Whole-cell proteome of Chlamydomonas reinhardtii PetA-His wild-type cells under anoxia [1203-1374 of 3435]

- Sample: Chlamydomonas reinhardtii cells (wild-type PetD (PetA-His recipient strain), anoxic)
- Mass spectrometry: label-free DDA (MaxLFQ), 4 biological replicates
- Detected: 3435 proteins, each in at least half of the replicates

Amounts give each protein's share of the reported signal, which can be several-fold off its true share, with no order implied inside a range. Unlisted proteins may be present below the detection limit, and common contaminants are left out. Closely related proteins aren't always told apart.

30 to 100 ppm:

| Symbol | Protein name |
| --- | --- |
| CFAP45 | Cilia- and flagella-associated protein 45 |
| CHLREDRAFT_190403 | Mitochondrial cardiolipin hydrolase |
| CHLRE_01g009350v5 | AIH2 Agmatine iminohydrolase aka Cre01.g009350_4532.2 aka Cre01.g009350_4532.4 |
| CHLRE_01g011500v5 | RPN11 26S proteasome regulatory subunit aka Cre01.g011500_4532.1 |
| CHLRE_01g012150v5 | MSRA4 Peptide methionine-S-sulfoxide reductase and FKBP-type peptidyl-prolyl cis-trans isomerase aka Cre01.g012150_4532.1 |
| CHLRE_01g016050v5 | PRP8 Splicing factor, component of the U5 snRNP and of the spliceosome aka Cre01.g016050_4532.1 |
| CHLRE_01g032750v5 | __unknown protein__ aka Cre01.g032750_4532.1 |
| CHLRE_01g034950v5 | __unknown protein__ aka Cre01.g034950_4532.1 |
| CHLRE_01g035350v5 | __unknown protein__ |
| CHLRE_01g038850v5 | __unknown protein__ aka Cre01.g038850_4532.2 |
| CHLRE_01g041000v5 | __unknown protein__ aka Cre01.g041000_4532.1 |
| CHLRE_01g042000v5 | __unknown protein__ aka Cre01.g042000_4532.1 |
| CHLRE_01g045700v5 | CAT2 Catalase/peroxidase aka Cre01.g045700_4532.1 |
| CHLRE_01g055420v5 | __unknown protein__ aka PP2A1 aka Cre01.g055420_4532.1 |
| CHLRE_02g083800v5 | RHM2 dTDP-glucose 4,6-dehydratase aka Cre02.g083800_4532.1 aka Cre02.g083800.t2.1 |
| CHLRE_02g091550v5 | WHI Whirly domain protein aka Cre02.g091550_4532.1 |
| CHLRE_02g093450v5 | FBA2 Fructose-1,6-bisphosphate aldolase aka Cre02.g093450_4532.1 |
| CHLRE_02g105650v5 | __unknown protein__ aka LPA2 aka Cre02.g105650_4532.1 |
| CHLRE_02g108100v5 | __unknown protein__ |
| CHLRE_02g142200v5 | Glutathione S-transferase |
| CHLRE_02g142352v5 | TSH1 Putative histidinyl-tRNA synthetase |
| CHLRE_02g145100v5 | FAP39 Flagellar Associated Protein 39 |
| CHLRE_02g147302v5 | __unknown protein__ |
| CHLRE_03g145727v5 | __unknown protein__ aka Cre03.g145727_4532.1 |
| CHLRE_03g164600v5 | PMA3 P-type ATPase/cation transporter, plasma membrane aka Cre03.g164600_4532.1 |
| CHLRE_03g171050v5 | GHL1 Glycosyl hydrolase aka Cre03.g171050_4532.1 |
| CHLRE_03g178350v5 | FAP272 Flagellar Associated Protein 272 similar to calmodulin aka Cre03.g178350_4532.1 |
| CHLRE_03g181200v5 | __unknown protein__ aka Cre03.g181200_4532.1 |
| CHLRE_03g182050v5 | __unknown protein__ |
| CHLRE_03g184700v5 | __unknown protein__ aka Cre03.g184700_4532.1 |
| CHLRE_03g189300v5 | PLAP10 Plastid lipid associated protein aka Cre03.g189300_4532.1 |
| CHLRE_03g206929v5 | EGY1 membrane associated metalloprotease involved in chloroplast development aka Cre03.g206929_4532.1 |
| CHLRE_04g218150v5 | Phosphoprotein phosphatase 2C-related aka PPH1 aka Cre04.g218150_4532.4 aka Cre04.g218150_4532.5 aka Cre04.g218150_4532.2 |
| CHLRE_04g229700v5 | UGP1 UDP-glucose pyrophosphorylase aka Cre04.g229700_4532.1 |
| CHLRE_05g247450v5 | CGL56 Putative rhodanese-like protein aka Cre05.g247450_4532.2 |
| CHLRE_06g250450v5 | Sodium:bile acid symporter aka Cre06.g250450_4532.1 aka Cre06.g250450_4532.2 |
| CHLRE_06g251150v5 | OHP2 low CO2 and stress-induced one-helix protein |
| CHLRE_06g262850v5 | RAB23 Small Rab-related GTPase aka Cre06.g262850_4532.1 |
| CHLRE_06g267200v5 | NUO21 NADH:ubiquinone oxidoreductase 13 kDa subunit aka Cre06.g267200_4532.1 |
| CHLRE_06g267350v5 | __unknown protein__ aka Cre06.g267350_4532.1 |
| CHLRE_06g267850v5 | PLS1 Phospholipid scramblase |
| CHLRE_06g273413v5 | __unknown protein__ aka Cre06.g273413_4532.1 |
| CHLRE_06g273750v5 | SABC1 Chloroplast sulfate transporter |
| CHLRE_06g274500v5 | __unknown protein__ aka Cre06.g274500_4532.1 |
| CHLRE_06g274700v5 | OTU4 OTU-like cysteine protease aka Cre06.g274700_4532.1 |
| CHLRE_06g275050v5 | GGH2 Gamma-glutamyl hydrolase aka Cre06.g275050_4532.1 aka Cre06.g275050_4532.2 aka Cre06.g275050_4532.3 |
| CHLRE_06g278122v5 | __unknown protein__ aka Cre06.g278122_4532.1 |
| CHLRE_06g278168v5 | __unknown protein__ aka Cre06.g278168_4532.1 |
| CHLRE_06g278225v5 | __unknown protein__ aka Cre06.g278225_4532.1 |
| CHLRE_06g279850v5 | Putative dehydrogenase aka Cre06.g279850_4532.1 |
| CHLRE_06g282000v5 | STA3 Soluble starch synthase III aka SSS3A aka Cre06.g282000_4532.1 aka Cre06.g282000_4532.3 aka Cre06.g282000_4532.4 |
| CHLRE_06g286250v5 | MPC1 Mitochondrial substrate carrier protein |
| CHLRE_06g292550v5 | FAP15 Flagellar Associated Protein 15 aka PP1C aka Cre06.g292550_4532.1 |
| CHLRE_06g294000v5 | CGL113 Dienelactone hydrolase family protein aka Cre06.g294000_4532.1 |
| CHLRE_06g296600v5 | RFS1 Riboflavin synthase aka Cre06.g296600_4532.2 |
| CHLRE_06g307600v5 | Nucleosome assembly protein aka Cre06.g307600_4532.1 |
| CHLRE_07g313250v5 | __unknown protein__ aka Cre07.g313250_4532.2 aka Cre07.g313250_4532.7 |
| CHLRE_07g313700v5 | TSE2 Glutamyl/glutaminyl-tRNA synthetase |
| CHLRE_07g315100v5 | __unknown protein__ aka Cre07.g315100_4532.2 |
| CHLRE_07g315700v5 | FKB16-1 Peptidyl-prolyl cis-trans isomerase, FKBP-type aka FKB16A aka Cre07.g315700_4532.1 |
| CHLRE_07g315750v5 | __unknown protein__ aka Cre07.g315750_4532.1 |
| CHLRE_07g325500v5 | CHLH1 Magnesium chelatase subunit H aka Cre07.g325500_4532.1 |
| CHLRE_07g325748v5 | __unknown protein__ aka Cre07.g325748_4532.1 |
| CHLRE_07g325755v5 | __unknown protein__ aka Cre07.g325755_4532.1 |
| CHLRE_07g333150v5 | __unknown protein__ |
| CHLRE_07g335200v5 | EFG12 Putative organellar translation elongation factor EFG/EF2 aka Cre07.g335200_4532.1 |
| CHLRE_07g339050v5 | NSG11 Cofilin/tropomyosin-type actin-binding protein aka Cre07.g339050_4532.1 |
| CHLRE_07g342250v5 | PFD2 Prefoldin molecular chaperone, subunit 2 aka Cre07.g342250_4532.1 |
| CHLRE_07g352650v5 | __unknown protein__ aka Cre07.g352650_4532.1 |
| CHLRE_08g367600v5 | OASTL1 O-acetylserine (Thiol)-lyase/cysteine synthase |
| CHLRE_08g373100v5 | CYP97C3 Cytochrome P450, CYP97 superfamily |
| CHLRE_08g378850v5 | RPPK1 Ribose-phosphate pyrophosphokinase |
| CHLRE_08g382800v5 | __unknown protein__ aka CDPK13 aka Cre08.g382800_4532.1 aka Cre08.g382800_4532.2 |
| CHLRE_09g386743v5 | __unknown protein__ |
| CHLRE_09g388500v5 | __unknown protein__ aka Cre09.g388500_4532.1 |
| CHLRE_09g394251v5 | PF16 Central pair associated protein aka Cre09.g394251_4532.1 |
| CHLRE_09g396500v5 | HAD3 Halo-acid dehalogenase-like hydrolase aka Cre09.g396500_4532.1 |
| CHLRE_09g401600v5 | __unknown protein__ aka Cre09.g401600_4532.1 |
| CHLRE_09g402775v5 | __unknown protein__ aka VTC4 aka Cre09.g402775_4532.1 |
| CHLRE_09g403034v5 | __unknown protein__ aka Cre09.g403034_4532.1 |
| CHLRE_09g406200v5 | PRORS1 organellar class II (G, H, P and S) aminoacyl tRNA synthetase aka Cre09.g406200_4532.2 |
| CHLRE_09g414050v5 | Nucleoside-triphosphatase RuvB-like protein aka RVB1 aka Cre09.g414050_4532.2 aka Cre09.g414050_4532.3 aka Cre09.g414050_4532.7 |
| CHLRE_10g435300v5 | AAP1 Aspartyl aminopeptidase-like protein aka Cre10.g435300.t2.1 |
| CHLRE_10g436350v5 | SHKF1 Shikimate kinase aka Cre10.g436350_4532.2 |
| CHLRE_10g444800v5 | CGL63 Conserved in the Green Lineage aka Cre10.g444800_4532.1 |
| CHLRE_10g459500v5 | NGB1 Nucleolar GTP-binding protein aka Cre10.g459500_4532.1 |
| CHLRE_11g467576v5 | __unknown protein__ |
| CHLRE_11g467590v5 | __unknown protein__ |
| CHLRE_11g467773v5 | __unknown protein__ |
| CHLRE_11g467778v5 | __unknown protein__ |
| CHLRE_11g467781v5 | FAP151 Flagellar Associated Protein 151 aka ARB1 aka Cre11.g467781_4532.1 aka Cre11.g467781_4532.2 |
| CHLRE_11g477100v5 | FAP97 Flagellar Associated Protein 97 aka Cre11.g477100_4532.1 |
| CHLRE_11g478156v5 | AP1B1 Beta1-Adaptin |
| CHLRE_11g479050v5 | FKB15-1 Peptidyl-prolyl cis-trans isomerase, FKBP-type aka FKB15A aka Cre11.g479050_4532.1 |
| CHLRE_11g480060v5 | __unknown protein__ aka Cre11.g480060_4532.1 |
| CHLRE_11g482450v5 | __unknown protein__ |
| CHLRE_12g492350v5 | __unknown protein__ |
| CHLRE_12g492600v5 | FAP346 FAS Domain Flagellar Associated Protein 346 aka Cre12.g492600_4532.1 |
| CHLRE_12g494800v5 | DII1 Flagellar inner arm dynein light chain p28 |
| CHLRE_12g496750v5 | NUO8 NADH:ubiquinone oxidoreductase subunit 8 aka Cre12.g496750_4532.1 |
| CHLRE_12g497350v5 | PPR13 PentatricoPeptide Repeat protein |
| CHLRE_12g498450v5 | __unknown protein__ aka Cre12.g498450_4532.1 |
| CHLRE_12g498950v5 | __unknown protein__ aka Cre12.g498950_4532.1 |
| CHLRE_12g499900v5 | VPS29 Subunit of Retromer complex aka Cre12.g499900_4532.1 |
| CHLRE_12g501550v5 | __unknown protein__ |
| CHLRE_12g507750v5 | __unknown protein__ |
| CHLRE_12g508150v5 | SNF2-related DNA/RNA helicase aka Cre12.g508150_4532.1 |
| CHLRE_12g513150v5 | MIA40 mitochondrial intermembrane space protein involved in protein import. aka Cre12.g513150_4532.1 |
| CHLRE_12g513950v5 | SUFD1 Iron-sulfur cluster assembly protein aka Cre12.g513950_4532.1 |
| CHLRE_12g517900v5 | SECA1 Chloroplast-associated SecA protein aka Cre12.g517900_4532.9 aka Cre12.g517900_4532.10 aka Cre12.g517900_4532.8 aka Cre12.g517900_4532.2 |
| CHLRE_12g527550v5 | __unknown protein__ aka Cre12.g527550_4532.1 |
| CHLRE_12g533050v5 | __unknown protein__ aka Cre12.g533050_4532.1 |
| CHLRE_12g534350v5 | HCD2 3-hydroxyacyl-CoA dehydrogenase aka Cre12.g534350_4532.1 |
| CHLRE_12g543400v5 | FDH1 Formaldehyde dehydrogenase |
| CHLRE_12g549000v5 | PHC4 Pherophorin-chlamydomonas homolog 4 aka Cre12.g549000_4532.1 |
| CHLRE_12g549450v5 | __unknown protein__ aka Cre12.g549450_4532.2 |
| CHLRE_12g554850v5 | TRXH1 Thioredoxin h2, cytosolic aka TRXH2 aka Cre12.g554850_4532.1 |
| CHLRE_12g556600v5 | GAPN1 Glyceraldehyde 3-phosphate dehydrogenase, nonphosphorylating aka Cre12.g556600_4532.1 |
| CHLRE_12g557250v5 | __unknown protein__ aka Cre12.g557250_4532.1 aka Cre12.g557250.t2.1 |
| CHLRE_12g557800v5 | __unknown protein__ |
| CHLRE_12g558700v5 | FAP67 Flagellar Associated Protein 67 aka Cre12.g558700_4532.1 |
| CHLRE_13g562150v5 | __unknown protein__ aka Cre13.g562150_4532.2 |
| CHLRE_13g567800v5 | Protein phosphatase 2A regulatory B subunit aka Cre13.g567800_4532.1 aka Cre13.g567800_4532.6 aka Cre13.g567800_4532.5 |
| CHLRE_13g569350v5 | SNE16 NAD dependent epimerase/dehydratase aka Cre13.g569350_4532.1 |
| CHLRE_13g573900v5 | NSS3 Sodium:solute symporter aka Cre13.g573900_4532.1 aka Cre13.g573900_4532.6 aka Cre13.g573900_4532.7 aka Cre13.g573900_4532.4 aka Cre13.g573900_4532.5 |
| CHLRE_13g578451v5 | TSL1 Leucyl-tRNA synthetase aka Cre13.g578451_4532.1 aka Cre13.g578451_4532.3 |
| CHLRE_13g607050v5 | TSU1 Thiosulfate sulfurtransferase aka Cre13.g607050_4532.1 |
| CHLRE_14g611150v5 | __unknown protein__ aka Cre14.g611150_4532.1 |
| CHLRE_14g615950v5 | __unknown protein__ aka Cre14.g615950_4532.2 |
| CHLRE_14g616250v5 | CPL9 Conserved in the Plant Lineage aka Cre14.g616250_4532.1 |
| CHLRE_14g619100v5 | CLPR1 inactive subunit of chloroplast ClpP complex aka Cre14.g619100_4532.1 |
| CHLRE_14g619166v5 | Casein kinase II-related Ser/Thr kinase, alpha chain |
| CHLRE_14g619550v5 | POA7 20S proteasome alpha subunit G aka Cre14.g619550_4532.1 |
| CHLRE_14g621751v5 | USP Wide substrate-specificity UDP-sugar pyrophosphorylase aka USP2 aka Cre14.g621751_4532.1 |
| CHLRE_14g624201v5 | __unknown protein__ aka Cre14.g624201_4532.1 |
| CHLRE_14g630859v5 | HID1 3-hydroxyisobutyrate dehydrogenase |
| CHLRE_15g635650v5 | __unknown protein__ |
| CHLRE_16g651923v5 | __unknown protein__ aka CRTISO1 aka Cre16.g651923_4532.1 |
| CHLRE_16g652100v5 | MAP2 Methionine aminopeptidase aka Cre16.g652100_4532.1 |
| CHLRE_16g654300v5 | RSP23 Radial Spoke Protein 23 aka Cre16.g654300_4532.1 aka Cre16.g654300_4532.3 aka Cre16.g654300_4532.2 |
| CHLRE_16g658526v5 | __unknown protein__ |
| CHLRE_16g665450v5 | FAP48 Ryanodine-inositol 1,4,5-triphosphate receptor Ca2+ channel aka RYR1 aka Cre16.g665450_4532.1 |
| CHLRE_16g671900v5 | PIN4 Peptidyl-prolyl cis-trans isomerase, parvulin-type aka Cre16.g671900_4532.1 |
| CHLRE_16g673953v5 | FKB16-7 Peptidyl-prolyl cis-trans isomerase, FKBP-type |
| CHLRE_16g675637v5 | SUM1 Small ubiquitin-like modifier aka SUMO4 aka Cre16.g675637_4532.1 |
| CHLRE_16g678000v5 | CPL22 Conserved in the Plant Lineage aka Cre16.g678000_4532.1 aka Cre16.g678000_4532.2 |
| CHLRE_16g682800v5 | __unknown protein__ aka Cre16.g682800_4532.1 aka Cre16.g682800_4532.2 |
| CHLRE_16g687294v5 | __unknown protein__ aka FTRV1 aka Cre16.g687294_4532.1 |
| CHLRE_16g688850v5 | HPT2 Hexose/glycerol-3-phosphate transporter |
| CHLRE_16g692901v5 | __unknown protein__ aka Cre16.g692901_4532.1 |
| CHLRE_17g705400v5 | POA1 20S proteasome alpha subunit A aka Cre17.g705400_4532.1 |
| CHLRE_17g706800v5 | __unknown protein__ aka Cre17.g706800_4532.1 |
| CHLRE_17g708300v5 | RPN12 26S proteasome regulatory subunit aka Cre17.g708300_4532.1 |
| CHLRE_17g710300v5 | PHC31 Pherophorin-chlamydomonas homolog 31 |
| CHLRE_17g712300v5 | __unknown protein__ |
| CHLRE_17g724350v5 | POA5 20S proteasome alpha subunit E aka Cre17.g724350_4532.1 |
| CHLRE_17g728100v5 | __unknown protein__ |
| CHLRE_17g731850v5 | Short-chain dehydrogenase/reductase |
| CHLRE_17g734400v5 | CUL3 Ubiquitin ligase SCF complex subunit Cullin aka CUL2 aka Cre17.g734400_4532.1 aka Cre17.g734400_4532.2 |
| CHLRE_17g742450v5 | Similar to Glutathione S-Transferase |
| Cre02.g076900.t1.1 | FAP19 Flagellar Associated Protein 19 aka Cre02.g076900_4532.1 aka Cre02.g076900_4532.3 aka Cre02.g076900_4532.4 aka Cre02.g076900_4532.2 |
| Cre05.g248400.t1.2 | CAH4 Mitochondrial carbonic anhydrase, beta type aka Cre05.g248400_4532.1 |
| Cre05.g248500.t1.2 | TRXO Thioredoxin o aka TRXO1 aka Cre05.g248500_4532.1 |
| Cre06.g251300.t1.2 | SMP6B U6 snRNA-associated Sm-like small nuclear riboprotein LSm4 aka Cre06.g251300_4532.1 |
| Cre06.g257000.t1.2 | SULP3 Sulfate binding protein, component of chloroplast transporter SulP aka Cre06.g257000_4532.1 |
| Cre07.g357200.t1.2 | UGD1 Similar to UDP-Glucose Dehydrogenase aka Cre07.g357200_4532.1 |
| Cre09.g392467.t1.1 | ATX1 copper chaperone aka Cre09.g392467_4532.1 |
| Cre17.g734612.t1.1 | MRP2 ABC transporter, multidrug resistance associated protein aka Cre17.g734612_4532.1 |
| CreCp.g802298_4532.1 | rpoA RNA polymerase alpha subunit |
| GPX5 | Glutathione peroxidase-like peroxiredoxin GPX5 |
| IFT46 | Intraflagellar transport protein 46 |
| RSP1 | Flagellar radial spoke protein 1 |